Title: Sarcalumenin (SRL), Homo sapiens

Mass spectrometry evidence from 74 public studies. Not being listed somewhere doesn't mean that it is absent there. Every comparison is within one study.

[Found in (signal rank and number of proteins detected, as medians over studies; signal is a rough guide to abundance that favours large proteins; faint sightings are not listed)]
* left ventricle myocardium | rank 46 of 2700 (3 studies, 45 to 150)
* right ventricle myocardium | rank 48 of 2600 (1 study)
* skeletal muscle fibers | rank 94 of 2200 (7 studies, 57 to 180)
* soleus muscle | rank 140 of 4700 (2 studies, 75 to 220)
* muscle-tendon tissue | rank 120 of 3000 (1 study)
* left ventricle | rank 170 of 5000 (5 studies, 98 to 250)
* skeletal muscle | rank 110 of 2000 (16 studies, middle half 100 to 130)
* left atrium | rank 190 of 5300 (1 study)
* heart left ventricle | rank 150 of 3100 (5 studies, 58 to 250)
* right atrium | rank 230 of 5200 (2 studies, 220 to 250)
* interventricular septum | rank 270 of 5400 (1 study)
* heart | rank 200 of 2800 (5 studies, 130 to 370)
* type 2 skeletal muscle fibers | rank 170 of 1900 (1 study)
* left atrial appendage | rank 190 of 2200 (1 study)
* myocardium | rank 210 of 2800 (1 study)
* right atrial appendage | rank 260 of 3900 (1 study)
* type 1 skeletal muscle fibers | rank 210 of 1900 (1 study)
* occipital artery | rank 550 of 4200 (1 study)
* stem cell-derived cardiomyocyte aggregates | rank 820 of 4000 (1 study)
* articular cartilage | rank 310 of 490 (1 study)
* iPSC-derived cardioids | rank 960 of 4600 (1 study)
* anus | rank 870 of 2600 (1 study)
* mitral valve | rank 1000 of 3000 (1 study)
* urine | rank 690 of 1300 (2 studies, 650 to 730)
* tonsil | rank 1100 of 2200 (1 study)
* iPSC-derived skeletal muscle cells | rank 790 of 1200 (1 study)
* temporal artery | rank 1800 of 4200 (1 study)
* midbrain organoids | rank 2500 of 6300 (1 study)
* Huh7 xenograft tumor (Homo sapiens with Mus musculus) | rank 2100 of 4400 (1 study)
* cardiac microtissue | rank 1900 of 3300 (1 study)
* LUHMES cells | rank 2300 of 4700 (2 studies, 2000 to 2500)
* iPSC-derived myoblasts | rank 2600 of 5700 (1 study)
* oral squamous cell carcinoma | rank 2700 of 4600 (1 study)
* cardiac organoids | rank 2900 of 5000 (2 studies, 2100 to 3600)
* head and neck squamous cell carcinoma tumor | rank 6200 of 9200 (1 study)

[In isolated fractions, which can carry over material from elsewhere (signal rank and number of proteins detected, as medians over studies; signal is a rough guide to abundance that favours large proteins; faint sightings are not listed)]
* skeletal muscle, mitochondria-enriched fraction | rank 190 of 1100 (1 study)
* rhabdomyosarcoma cells, membranes | rank 950 of 4500 (1 study)

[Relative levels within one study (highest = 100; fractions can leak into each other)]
* fractions of MDA-MB-231 cells: large extracellular vesicles 100, small extracellular vesicles 1

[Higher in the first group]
* hESC-macrophage engraftment vs no macrophages, day 14, in engineered cardiac microtissues from human embryonic stem cell-derived cardiomyocytes and fibroblasts: 1.5x (n=9)
* testosterone, follistatin and myokine cocktail combined vs untreated, in human embryonic stem cell-derived skeletal muscle myotubes (GENEA016 line) differentiated in culture: 2.6x (n=3)
* follistatin vs untreated, in human embryonic stem cell-derived skeletal muscle myotubes (GENEA016 line) differentiated in culture: 2.5x (n=3)
* Ngn2-induced neurons (18 days) vs hiPSCs, in human hiPSC-derived Ngn2-induced neurons vs human hiPSCs: 7.1x (n=2)
* day 1 vs day 0 of neuronal differentiation, in H9 human embryonic stem cells differentiating into induced neurons by NGN2 induction: 2.9x (n=2)
* day 2 vs day 0 of neuronal differentiation, in H9 human embryonic stem cells differentiating into induced neurons by NGN2 induction: 7.6x (n=2)
* day 4 vs day 0 of neuronal differentiation, in H9 human embryonic stem cells differentiating into induced neurons by NGN2 induction: 4.5x (n=2)
* day 6 vs day 0 of neuronal differentiation, in H9 human embryonic stem cells differentiating into induced neurons by NGN2 induction: 4.7x (n=2); this study has 3 more such comparisons
* PMA (96 h) vs untreated, in human MO3.13 oligodendroglial cell line: quantified only in PMA 96 h (n=3)
* PMA vs untreated, in human MO3.13 oligodendroglial cell line: quantified only in PMA (n=3)
* IGF1 supplementation vs none, day 3 of differentiation, in primary human myotubes differentiated in culture from skeletal muscle myoblasts in serum-free medium: 7.9x (n=4)
* IGF1 supplementation vs none, day 5 of differentiation, in primary human myotubes differentiated in culture from skeletal muscle myoblasts in serum-free medium: 3x (n=4)
* IGF1 supplementation vs none, day 7 of differentiation, in primary human myotubes differentiated in culture from skeletal muscle myoblasts in serum-free medium: 2.3x (n=4)
* IGF1 supplementation vs none, day 8 of differentiation, in primary human myotubes differentiated in culture from skeletal muscle myoblasts in serum-free medium: 2.5x (n=4); this study has 4 more such comparisons

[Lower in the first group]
* HFrEF with right ventricular dysfunction vs non-failing donor hearts, in right ventricular myocardium of human hearts: 1.7x (n=10)
* reconditioning with whole blood vs decellularized, in tissue-engineered human veins: 1.4x (n=15)